# HEL-S-310 Epididymis secretory protein Li 310, Homo sapiens

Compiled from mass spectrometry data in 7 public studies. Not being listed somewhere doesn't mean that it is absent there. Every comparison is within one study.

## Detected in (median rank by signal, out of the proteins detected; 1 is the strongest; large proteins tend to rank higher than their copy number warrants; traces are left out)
- hTERT-BJ-5ta fibroblasts  no. 370 of 2300 (1 study)
- coronary artery smooth muscle cells  no. 690 of 3600 (2 studies, 660 to 720)
- liver microtissues  no. 810 of 1300 (1 study)
- neutrophils  no. 1600 of 2500 (1 study)

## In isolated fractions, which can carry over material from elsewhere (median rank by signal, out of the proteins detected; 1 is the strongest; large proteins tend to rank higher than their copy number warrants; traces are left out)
- monocyte-derived macrophages, cell surface  no. 82 of 890 (1 study)
- RPE-1 cells, cell-derived extracellular matrix  no. 130 of 1200 (1 study)